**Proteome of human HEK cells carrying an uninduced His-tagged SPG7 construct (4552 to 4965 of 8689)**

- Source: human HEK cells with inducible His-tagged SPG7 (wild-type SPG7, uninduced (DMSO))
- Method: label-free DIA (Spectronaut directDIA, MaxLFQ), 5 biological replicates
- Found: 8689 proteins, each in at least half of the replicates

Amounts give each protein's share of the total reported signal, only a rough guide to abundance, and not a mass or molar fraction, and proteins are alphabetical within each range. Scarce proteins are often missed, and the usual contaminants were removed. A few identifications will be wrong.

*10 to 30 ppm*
- ACTR5
- ADAM15
- ADAM17
- AGA
- AP4B1
- APPL2
- ARFGEF3
- ASS1
- ATAD2B
- ATAD5
- BLTP3A
- BSDC1
- C1orf226
- C2orf49
- CHAC2
- CHN1
- CIAO2A
- CMIP
- COBLL1
- COLEC12
- DCTPP1
- DGKH
- DHPS
- DLG3
- DOCK11
- DUS1L
- DVL2
- EFNB1
- EMB
- EOGT
- EP300
- ERLIN1
- FAAH
- FAM234B
- FAR2
- FPGS
- GEMIN8
- HMBS
- HOXC11
- HSD17B7
- HSD17B8
- IFRD2
- IFT70A
- IGF2BP2
- ITFG1
- KCTD15
- KLC3
- LPP
- MAGI3
- MAP2
- MKNK1
- MTG2
- MYO9A
- NR2F6
- NSMCE2
- NT5C
- NT5C3B
- PAXX
- PLEKHG2
- POLB
- POLD2
- PPP1R3D
- PTOV1
- PXK
- Q6ZSR9, Uncharacterized protein FLJ45252
- RAD54B
- RMND5A
- SDSL
- SEC24D
- SEPTIN3
- SFXN2
- SIX4
- SLC16A10
- SLC25A30
- SMAD3
- SMG6
- SMURF1
- SPATS2L
- STK25
- SYK
- SYNE1
- THAP4
- TMEM41B
- TOB2
- TOR1AIP2
- TRIM41
- TRIO
- TTC21B
- TUBB3
- VIPAS39
- VKORC1L1
- ZNF644
- ZNF689

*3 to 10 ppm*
- ABCA3
- ABL1
- ADAMTS1
- ALAD
- ALDH1L2
- ANGEL2
- ANXA1
- APIP
- ARHGAP10
- ARHGAP12
- ARHGAP21
- ARHGAP26
- ARHGEF5
- ARID4B
- ARNT
- ASB3
- ASPM
- ASPSCR1
- ATF6B
- ATP13A2
- ATP7B
- BAHD1
- BAP1
- BCL11A
- BIRC2
- BLOC1S3
- BMP2K
- BRAT1
- BRMS1
- C1GALT1
- CACHD1
- CCDC85C
- CCN1
- CCP110
- CDAN1
- CDCA2
- CDK13
- CDT1
- CEP350
- CETN3
- CHKA
- CISD1
- CLCN7
- CLP1
- CMSS1
- CNPY4
- COG3
- COX7A2L
- CPS1
- CROCC
- CRTAP
- CSTPP1
- CTNNAL1
- DCK
- DDB2
- DENR
- DHX32
- DIPK2A
- DLX5
- DNA2
- DNAJB4
- DOCK9
- DONSON
- DROSHA
- DTX3L
- DYNC2LI1
- EAPP
- EFCAB14
- EFR3A
- EPC1
- ERI1
- EXTL2
- FAM171A2
- FAM177A1
- FAM20B
- FBXL14
- FBXL19
- FBXO38
- FDXR
- FERMT1
- FGD4
- FGF2
- FOXK2
- GABARAPL2
- GALE
- GANC
- GATD1
- GDPGP1
- GEN1
- GFOD2
- GLCCI1
- GMEB1
- GOLGA1
- GOLT1B
- GPATCH2
- GPR107
- GPRIN1
- GSTCD
- GTPBP3
- HDAC1
- HEMK2
- HERC1
- HERPUD1
- HMG20B
- HOMEZ
- HSCB
- HSDL1
- IBTK
- IFT56
- IGF1R
- IMP4
- INO80
- INO80C
- INSR
- INTS10
- IQSEC1
- ISL2
- ITFG2
- IVNS1ABP
- JADE1
- JMJD1C
- KDM2B
- KDM5C
- KDM8
- KIAA0319L
- KIAA0930
- KIF3B
- KLHDC2
- KMT2D
- KRI1
- KYAT1
- LAMC2
- LARP6
- LDLR
- LEF1
- LHPP
- LIMCH1
- LMF2
- LPCAT4
- LPGAT1
- LPIN2
- LRP2
- LRRC8D
- LZTS2
- MAGED4
- MAN2B1
- MAP3K4
- MAST2
- MBTPS1
- MCRS1
- METTL13
- MFSD8
- MIB1
- MINDY2
- MRPL27
- MRPS14
- MSL3
- MTCL2
- MTERF4
- MTMR14
- MTO1
- MTRR
- MTUS1
- MTX1
- NAA30
- NAAA
- NAF1
- NCK2
- NDFIP1
- NDRG2
- NECAP2
- NFIX
- NFKB1
- NGRN
- NHSL1
- NKAPD1
- NMT2
- NOL7
- NOVA1
- NRCAM
- NUP42
- OARD1
- OSBPL3
- OSGEPL1
- PAQR3
- PARL
- PARP4
- PCBP3
- PCSK6
- PEX3
- PHACTR4
- PHF20L1
- PI4K2B
- PIEZO1
- PIK3R1
- PKMYT1
- PLCG2
- PLPP6
- PMS2
- POLR2M
- POT1
- PPP1R21
- PPTC7
- PRCP
- PRKCI
- PRPF31
- PSMC3IP
- PTDSS1
- PTEN
- PTPRK
- PTRH2
- PTRHD1
- PYCR3
- QSOX2
- R3HCC1
- RAB31
- RAB3IP
- RAE1
- RAI1
- RASA1
- RBFA
- RFX5
- RGP1
- RICTOR
- RIPK1
- RNF187
- RNF25
- RNF34
- RP9
- RPN2
- RPUSD4
- RUSC1
- SAMD1
- SAMD11
- SAPCD2
- SCARF2
- SCD5
- SDR39U1
- SECISBP2
- SEPHS1
- SETMAR
- SETX
- SH2D4A
- SHPK
- SIAE
- SIX5
- SKA3
- SLC1A1
- SLC25A15
- SLC39A10
- SLIT2
- SNTB1
- SORL1
- SPAG1
- SPRYD7
- SPTY2D1
- SREK1IP1
- STAM2
- STAMBPL1
- STAT2
- STK11
- STX18
- SUN2
- SUPT3H
- SUV39H1
- TADA1
- TADA3
- TANC2
- TANGO6
- TBC1D22B
- TBPL1
- TCP11L1
- TFAP4
- TIAM1
- TICRR
- TIMM23
- TMEM104
- TMEM161A
- TMEM230
- TMEM41A
- TMEM70
- TMEM87A
- TMOD1
- TOB1
- TOPORS
- TPT1
- TRAF3IP1
- TRAF7
- TRAPPC1
- TRIM21
- TRMO
- TSC1
- TSPYL1
- TSR3
- TTC14
- TTI2
- TYW1
- UBAP1
- UBN2
- UHRF2
- UNK
- UQCC4
- USP38
- VPS54
- VPS8
- WDR37
- WDR82
- WWP2
- YBEY
- ZC2HC1A
- ZC3H3
- ZCCHC7
- ZDHHC6
- ZFYVE1
- ZKSCAN1
- ZNF217
- ZNF507
- ZNF724
- ZNF771
- ZNF92
- ZNHIT1